## Lipid species in human Ewing sarcoma cell lines

Ewing sarcoma is a bone and soft-tissue cancer of children and young adults, usually driven by an EWSR1-FLI1 gene fusion. Cell lines were grown untreated in a range of media with fetal bovine serum, including DMEM, EMEM, IMDM, McCoy's 5A and RPMI 1640. Lipids were extracted with isopropanol and measured by reversed-phase chromatography with targeted mass spectrometry in positive ion mode, and each sample is a separate cell line.

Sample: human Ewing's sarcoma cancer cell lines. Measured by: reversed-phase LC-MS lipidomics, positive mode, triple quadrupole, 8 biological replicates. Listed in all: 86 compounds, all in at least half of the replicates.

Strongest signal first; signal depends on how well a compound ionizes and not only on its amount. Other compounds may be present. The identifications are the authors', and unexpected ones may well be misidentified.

PC 32:1
PC 34:1
PC 34:2
PC 36:2
SM 40:1;O2
PC 36:1
SM with a 22:1 acyl chain
PC 32:0
PC 36:4
PC 32:2
SM 34:1;O2
PC 38:4
PC 36:3
PC 38:5
SM with a 24:1 acyl chain
PC 38:6
SM 34:2;O2
TG 52:3
TG 52:2
PC 34:3
PC 38:2
TG 54:3
TG 54:4
LPC 16:0
TG 50:2
LPC 18:0
CE 18:1
TG 54:2
TG 50:1
LPC 20:3
SM with a 14:0 acyl chain
TG 50:3
PC 34:4
TG 52:4
LPC 20:4
TG 54:5
TG 56:5
TG 52:1
TG 54:6
LPC 18:1
TG 56:4
TG 48:2
TG 56:8
TG 56:6
TG 58:7
SM with a 24:0 acyl chain
CE 20:4
TG 56:7
CE 18:2
TG 48:1
TG 52:5
PC 40:6
TG 56:3
TG 58:6
DG 34:1
TG 58:8
SM with a 18:1 acyl chain
TG 54:7
CE 16:1
DG 36:1
TG 46:1
DG 34:2
TG 46:2
CE 22:6
SM with a 18:0 acyl chain
LPE 22:6
CE 16:0
LPE 18:0
CE 20:3
TG 48:3
DG 36:2
TG 56:2
CE 20:5
LPC 16:1
LPC 22:6
TG 48:0
TG 50:0
LPE 18:1
LPE 20:4
CE 18:0
CE 18:3
SM with a 18:2 acyl chain
LPE 16:0
LPC 18:2
CE 14:0
LPC 14:0

Phosphatidylcholines such as PC 32:1, PC 34:1 and PC 34:2 give the strongest signals, followed by sphingomyelins. Cholesteryl esters, for example CE 18:1, CE 20:4 and CE 18:2, are detected more readily than in many blood cancer lines. Because the lines were grown in different media, part of the variation between them may reflect culture conditions.